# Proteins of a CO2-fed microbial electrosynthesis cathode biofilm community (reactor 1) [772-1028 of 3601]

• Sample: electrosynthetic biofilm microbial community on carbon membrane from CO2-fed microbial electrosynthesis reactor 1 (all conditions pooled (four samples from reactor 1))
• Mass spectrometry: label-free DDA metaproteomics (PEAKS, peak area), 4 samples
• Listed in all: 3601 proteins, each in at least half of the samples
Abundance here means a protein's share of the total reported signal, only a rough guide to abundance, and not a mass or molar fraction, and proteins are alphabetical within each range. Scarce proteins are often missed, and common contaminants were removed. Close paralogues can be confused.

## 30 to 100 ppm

| id | description |
| --- | --- |
| AGIHAKBB_00299 | Lactose-binding protein |
| AGIHAKBB_01055 | Hydrogenase-1 large chain |
| AGIHAKBB_01420 | putative cytosol aminopeptidase |
| AGIHAKBB_01468 | Superoxide dismutase |
| AGIHAKBB_01797 | Glycine--tRNA ligase |
| AGIHAKBB_02045 | Ketol-acid reductoisomerase (NADP(+)) |
| AGIHAKBB_02104 | hypothetical protein |
| AGIHAKBB_02423 | Glyceraldehyde-3-phosphate dehydrogenase |
| AGIHAKBB_02469 | Protein translocase subunit SecY |
| AGIHAKBB_02532 | 2-oxoglutarate oxidoreductase subunit KorA |
| AGIHAKBB_02664 | hypothetical protein |
| AGIHAKBB_02766 | Malate dehydrogenase |
| AGIHAKBB_02894 | Enolase |
| AGIHAKBB_02924 | hypothetical protein |
| AGIHAKBB_03582 | Taurine--pyruvate aminotransferase |
| AGIHAKBB_03583 | NAD-dependent methanol dehydrogenase |
| AGIHAKBB_04471 | Aerobic cobaltochelatase subunit CobN |
| AGIHAKBB_04755 | hypothetical protein |
| AGIHAKBB_04772 | Serine hydroxymethyltransferase |
| AGIHAKBB_04783 | ATP synthase subunit delta |
| AGIHAKBB_04803 | hypothetical protein |
| AGIHAKBB_04961 | hypothetical protein |
| AGIHAKBB_05085 | Protein translocase subunit SecA |
| AGIHAKBB_05092 | Apulose-4-phosphate transketolase subunit A |
| AGIHAKBB_05344 | hypothetical protein |
| AGIHAKBB_05386 | Histidinol-phosphate aminotransferase |
| AGIHAKBB_05686 | 5-aminovalerate aminotransferase DavT |
| AGIHAKBB_05721 | NAD-specific glutamate dehydrogenase |
| AGIHAKBB_05754 | Methionine-binding lipoprotein MetQ |
| AGIHAKBB_05757 | hypothetical protein |
| AGIHAKBB_05773 | Phosphoribosylaminoimidazole-succinocarboxamide synthase |
| AGIHAKBB_06103 | hypothetical protein |
| AGIHAKBB_06122 | 4-hydroxybutyryl-CoA dehydratase/vinylacetyl-CoA-Delta-isomerase |
| AGIHAKBB_06204 | Enolase |
| AGIHAKBB_06275 | hypothetical protein |
| AGIHAKBB_06286 | hypothetical protein |
| AGIHAKBB_06317 | 10 kDa chaperonin |
| AGIHAKBB_06520 | hypothetical protein |
| AGIHAKBB_06996 | Tol-Pal system protein TolQ |
| AGIHAKBB_09132 | Ribose-5-phosphate isomerase B |
| AGIHAKBB_10122 | Acetyl-CoA acetyltransferase |
| AGIHAKBB_103089 | DNA-binding protein HU |
| AGIHAKBB_104182 | hypothetical protein |
| AGIHAKBB_105275 | Long-chain-alcohol dehydrogenase 2 |
| AGIHAKBB_105509 | Molybdate-binding protein ModA |
| AGIHAKBB_105593 | Vitamin B12 import ATP-binding protein BtuD |
| AGIHAKBB_107557 | Autoinducer 2-binding protein LsrB |
| AGIHAKBB_108001 | Cytochrome bd-I ubiquinol oxidase subunit 1 |
| AGIHAKBB_112129 | DNA-binding protein HU |
| AGIHAKBB_113424 | hypothetical protein |
| AGIHAKBB_113551 | Methylmalonyl-CoA mutase |
| AGIHAKBB_113631 | ATP-dependent Clp protease proteolytic subunit |
| AGIHAKBB_113919 | Bacterioferritin |
| AGIHAKBB_114137 | hypothetical protein |
| AGIHAKBB_114309 | D-galactose-binding periplasmic protein |
| AGIHAKBB_115090 | TonB-dependent receptor SusC |
| AGIHAKBB_115091 | Starch-binding protein SusD |
| AGIHAKBB_115426 | Glyceraldehyde-3-phosphate dehydrogenase A |
| AGIHAKBB_115569 | L-lactate permease |
| AGIHAKBB_115822 | TonB-dependent receptor P3 |
| AGIHAKBB_116158 | Sulfoacetaldehyde dehydrogenase (acylating) |
| AGIHAKBB_116634 | Rubrerythrin |
| AGIHAKBB_11710 | Single-stranded DNA-binding protein |
| AGIHAKBB_117652 | Amino-acid carrier protein AlsT |
| AGIHAKBB_119597 | hypothetical protein |
| AGIHAKBB_12002 | DNA-binding protein HU |
| AGIHAKBB_12559 | Sulfite reductase dissimilatory-type subunit alpha |
| AGIHAKBB_14732 | Enolase |
| AGIHAKBB_16053 | Sialic acid-binding periplasmic protein SiaP |
| AGIHAKBB_17285 | Leucine--tRNA ligase |
| AGIHAKBB_17319 | PEP-dependent dihydroxyacetone kinase phosphoryl donor subunit DhaM |
| AGIHAKBB_17320 | PEP-dependent dihydroxyacetone kinase ADP-binding subunit DhaL |
| AGIHAKBB_17500 | Inosine-5'-monophosphate dehydrogenase |
| AGIHAKBB_18493 | hypothetical protein |
| AGIHAKBB_18725 | Inositol 2-dehydrogenase/D-chiro-inositol 3-dehydrogenase |
| AGIHAKBB_19532 | hypothetical protein |
| AGIHAKBB_19541 | PEP-dependent dihydroxyacetone kinase 2 ADP-binding subunit DhaL |
| AGIHAKBB_19881 | Pyruvate carboxylase |
| AGIHAKBB_19981 | Anti-sigma-B factor antagonist |
| AGIHAKBB_19998 | Protein YukE |
| AGIHAKBB_20113 | Purine nucleoside phosphoramidase |
| AGIHAKBB_20160 | hypothetical protein |
| AGIHAKBB_20701 | 3-hydroxybutyryl-CoA dehydrogenase |
| AGIHAKBB_21063 | Acryloyl-CoA reductase electron transfer subunit gamma |
| AGIHAKBB_22999 | V-type sodium ATPase catalytic subunit A |
| AGIHAKBB_23234 | hypothetical protein |
| AGIHAKBB_23235 | hypothetical protein |
| AGIHAKBB_23240 | hypothetical protein |
| AGIHAKBB_23265 | hypothetical protein |
| AGIHAKBB_23383 | hypothetical protein |
| AGIHAKBB_23411 | Phosphate-binding protein PstS 1 |
| AGIHAKBB_23556 | hypothetical protein |
| AGIHAKBB_23558 | hypothetical protein |
| AGIHAKBB_23595 | hypothetical protein |
| AGIHAKBB_23626 | hypothetical protein |
| AGIHAKBB_23694 | Adenylosuccinate synthetase |
| AGIHAKBB_23785 | NADP-specific glutamate dehydrogenase |
| AGIHAKBB_23891 | hypothetical protein |
| AGIHAKBB_23988 | hypothetical protein |
| AGIHAKBB_24038 | O-acetyl-L-homoserine sulfhydrylase |
| AGIHAKBB_24042 | Cysteine desulfurase IscS |
| AGIHAKBB_24136 | hypothetical protein |
| AGIHAKBB_24177 | Glutamate decarboxylase |
| AGIHAKBB_24303 | hypothetical protein |
| AGIHAKBB_24623 | hypothetical protein |
| AGIHAKBB_25416 | hypothetical protein |
| AGIHAKBB_26456 | hypothetical protein |
| AGIHAKBB_27282 | Ion-translocating oxidoreductase complex subunit C |
| AGIHAKBB_27927 | ATP synthase subunit alpha |
| AGIHAKBB_28021 | hypothetical protein |
| AGIHAKBB_28106 | Diaminopimelate decarboxylase |
| AGIHAKBB_28113 | Peptidyl-prolyl cis-trans isomerase B |
| AGIHAKBB_28124 | hypothetical protein |
| AGIHAKBB_28193 | Inosine-5'-monophosphate dehydrogenase |
| AGIHAKBB_28256 | hypothetical protein |
| AGIHAKBB_28275 | Phosphoenolpyruvate synthase |
| AGIHAKBB_28427 | Cell shape-determining protein MreB |
| AGIHAKBB_28453 | Elongation factor G |
| AGIHAKBB_28483 | hypothetical protein |
| AGIHAKBB_28519 | hypothetical protein |
| AGIHAKBB_28551 | hypothetical protein |
| AGIHAKBB_29148 | Glycine--tRNA ligase |
| AGIHAKBB_33357 | hypothetical protein |
| AGIHAKBB_33690 | hypothetical protein |
| AGIHAKBB_33892 | 4-deoxy-L-threo-5-hexosulose-uronate ketol-isomerase |
| AGIHAKBB_34740 | hypothetical protein |
| AGIHAKBB_37044 | Glyceraldehyde-3-phosphate dehydrogenase |
| AGIHAKBB_37365 | hypothetical protein |
| AGIHAKBB_40030 | Phosphoenolpyruvate carboxykinase (ATP) |
| AGIHAKBB_40319 | DNA-binding protein HRm |
| AGIHAKBB_40988 | Minor fimbrium subunit Mfa1 |
| AGIHAKBB_41324 | hypothetical protein |
| AGIHAKBB_41364 | hypothetical protein |
| AGIHAKBB_41563 | Glyceraldehyde-3-phosphate dehydrogenase A |
| AGIHAKBB_41596 | Dipeptidyl-peptidase 7 |
| AGIHAKBB_41812 | TonB-dependent receptor P39 |
| AGIHAKBB_43767 | hypothetical protein |
| AGIHAKBB_48153 | TonB-dependent receptor P3 |
| AGIHAKBB_49765 | NAD-specific glutamate dehydrogenase |
| AGIHAKBB_49789 | 50S ribosomal protein L7/L12 |
| AGIHAKBB_52335 | hypothetical protein |
| AGIHAKBB_52352 | Aldehyde-alcohol dehydrogenase |
| AGIHAKBB_52715 | D-galactose-binding periplasmic protein |
| AGIHAKBB_54257 | Butyryl-CoA:acetate CoA-transferase |
| AGIHAKBB_54283 | D-galactonate transporter |
| AGIHAKBB_54296 | Fructose-bisphosphate aldolase |
| AGIHAKBB_54671 | Glyceraldehyde-3-phosphate dehydrogenase A |
| AGIHAKBB_56293 | hypothetical protein |
| AGIHAKBB_56538 | Bacterioferritin |
| AGIHAKBB_57941 | Monocarboxylic acid transporter |
| AGIHAKBB_58870 | Peptidoglycan-associated lipoprotein |
| AGIHAKBB_59073 | hypothetical protein |
| AGIHAKBB_59652 | hypothetical protein |
| AGIHAKBB_62834 | Acyl carrier protein |
| AGIHAKBB_63016 | FMN reductase (NADH) RutF |
| AGIHAKBB_63070 | Molybdopterin adenylyltransferase |
| AGIHAKBB_63094 | putative M18 family aminopeptidase 1 |
| AGIHAKBB_63095 | Na(+)-translocating ferredoxin:NAD(+) oxidoreductase complex subunit C |
| AGIHAKBB_63304 | hypothetical protein |
| AGIHAKBB_63403 | CDP-diacylglycerol--glycerol-3-phosphate 3-phosphatidyltransferase |
| AGIHAKBB_63543 | Threonine--tRNA ligase 2 |
| AGIHAKBB_63743 | Hydroxylamine reductase |
| AGIHAKBB_64031 | L-cystine transport system permease protein YecS |
| AGIHAKBB_64247 | Chaperone protein ClpB |
| AGIHAKBB_64314 | 2 4-diaminopentanoate dehydrogenase |
| AGIHAKBB_64398 | hypothetical protein |
| AGIHAKBB_64412 | 2 3 4 5-tetrahydropyridine-2 6-dicarboxylate N-acetyltransferase |
| AGIHAKBB_64645 | hypothetical protein |
| AGIHAKBB_64661 | hypothetical protein |
| AGIHAKBB_64784 | 50S ribosomal protein L10 |
| AGIHAKBB_64785 | 50S ribosomal protein L1 |
| AGIHAKBB_64833 | hypothetical protein |
| AGIHAKBB_65033 | hypothetical protein |
| AGIHAKBB_65051 | Glycogen phosphorylase |
| AGIHAKBB_65063 | Adenylosuccinate synthetase |
| AGIHAKBB_65134 | hypothetical protein |
| AGIHAKBB_65222 | 50S ribosomal protein L13 |
| AGIHAKBB_65236 | Adenylate kinase |
| AGIHAKBB_65240 | 30S ribosomal protein S5 |
| AGIHAKBB_65357 | hypothetical protein |
| AGIHAKBB_65361 | Phosphate propanoyltransferase |
| AGIHAKBB_65400 | putative protein |
| AGIHAKBB_65437 | hypothetical protein |
| AGIHAKBB_65445 | 30S ribosomal protein S7 |
| AGIHAKBB_65448 | DNA-directed RNA polymerase subunit beta' |
| AGIHAKBB_65520 | NH(3)-dependent NAD(+) synthetase |
| AGIHAKBB_65675 | Branched-chain-amino-acid aminotransferase 2 |
| AGIHAKBB_65871 | Beta sliding clamp |
| AGIHAKBB_66090 | Nickel transport system permease protein NikB |
| AGIHAKBB_66152 | Aldehyde-alcohol dehydrogenase |
| AGIHAKBB_66561 | Succinate--CoA ligase |
| AGIHAKBB_66712 | Hydroxylamine reductase |
| AGIHAKBB_66899 | NADP-dependent glyceraldehyde-3-phosphate dehydrogenase |
| AGIHAKBB_67000 | Desulfoferrodoxin |
| AGIHAKBB_67083 | Methyl-accepting chemotaxis protein McpA |
| AGIHAKBB_67291 | Cell division coordinator CpoB |
| AGIHAKBB_67331 | hypothetical protein |
| AGIHAKBB_67574 | Inosine-5'-monophosphate dehydrogenase |
| AGIHAKBB_67610 | Membrane protein insertase YidC 2 |
| AGIHAKBB_67645 | D-methionine-binding lipoprotein MetQ |
| AGIHAKBB_68084 | 50S ribosomal protein L7/L12 |
| AGIHAKBB_68090 | Elongation factor G |
| AGIHAKBB_68099 | 30S ribosomal protein S3 |
| AGIHAKBB_68120 | 30S ribosomal protein S4 |
| AGIHAKBB_68128 | 30S ribosomal protein S9 |
| AGIHAKBB_68179 | Lactate racemase |
| AGIHAKBB_68365 | hypothetical protein |
| AGIHAKBB_68823 | hypothetical protein |
| AGIHAKBB_68840 | Pyruvate phosphate dikinase |
| AGIHAKBB_68904 | 26 kDa periplasmic immunogenic protein |
| AGIHAKBB_68959 | Poly-beta-1 6-N-acetyl-D-glucosamine N-deacetylase |
| AGIHAKBB_69003 | Iron-sulfur cluster carrier protein |
| AGIHAKBB_69036 | Iron-sulfur protein |
| AGIHAKBB_69077 | Ethylmalonyl-CoA/methylmalonyl-CoA epimerase |
| AGIHAKBB_69160 | Thioredoxin 1 |
| AGIHAKBB_69257 | GTP cyclohydrolase FolE2 |
| AGIHAKBB_69264 | NADH-dependent phenylglyoxylate dehydrogenase subunit gamma |
| AGIHAKBB_69393 | hypothetical protein |
| AGIHAKBB_69408 | Chemotaxis protein CheW |
| AGIHAKBB_69416 | 30S ribosomal protein S2 |
| AGIHAKBB_69466 | Ribonuclease Y |
| AGIHAKBB_69537 | hypothetical protein |
| AGIHAKBB_69574 | hypothetical protein |
| AGIHAKBB_69632 | Phenylalanine--tRNA ligase alpha subunit |
| AGIHAKBB_69633 | Phenylalanine--tRNA ligase beta subunit |
| AGIHAKBB_69666 | putative protein YqgN |
| AGIHAKBB_69681 | Aspartate--tRNA ligase |
| AGIHAKBB_69742 | hypothetical protein |
| AGIHAKBB_69793 | Serine/threonine-protein kinase PrkC |
| AGIHAKBB_69831 | Leu/Ile/Val-binding protein |
| AGIHAKBB_69840 | Elongation factor G |
| AGIHAKBB_70018 | Molybdenum-pterin-binding protein 2 |
| AGIHAKBB_73148 | Ribose import binding protein RbsB |
| AGIHAKBB_73824 | hypothetical protein |
| AGIHAKBB_79252 | hypothetical protein |
| AGIHAKBB_79607 | hypothetical protein |
| AGIHAKBB_81197 | hypothetical protein |
| AGIHAKBB_81198 | hypothetical protein |
| AGIHAKBB_83041 | hypothetical protein |
| AGIHAKBB_83745 | hypothetical protein |
| AGIHAKBB_84824 | Putative septation protein SpoVG |
| AGIHAKBB_84860 | Bacterial non-heme ferritin |
| AGIHAKBB_87554 | hypothetical protein |
| AGIHAKBB_90782 | L-methionine gamma-lyase |
| AGIHAKBB_92466 | hypothetical protein |
| AGIHAKBB_92473 | putative amino-acid-binding protein YxeM |
| AGIHAKBB_92489 | 6 7-dimethyl-8-ribityllumazine synthase |
| AGIHAKBB_93267 | hypothetical protein |
| AGIHAKBB_94362 | Desulfoferrodoxin |
| AGIHAKBB_94551 | hypothetical protein |
| AGIHAKBB_95348 | Acid shock protein |
| AGIHAKBB_96637 | Tol-Pal system protein TolQ |
| AGIHAKBB_98317 | DNA-binding protein HU |
| AGIHAKBB_98544 | Putative aldehyde dehydrogenase AldA |
| AGIHAKBB_98980 | Citrate synthase 2 |
| AGIHAKBB_99047 | Inositol 2-dehydrogenase/D-chiro-inositol 3-dehydrogenase |
| AGIHAKBB_99474 | hypothetical protein |